== GM2 d34:1 ==

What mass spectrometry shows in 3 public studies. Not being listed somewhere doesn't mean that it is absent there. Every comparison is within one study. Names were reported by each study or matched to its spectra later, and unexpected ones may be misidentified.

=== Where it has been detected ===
  HEK293 cells (Homo sapiens)  1 study
  RCC4 cells (Homo sapiens)  1 study
  brain (Mus musculus)  1 study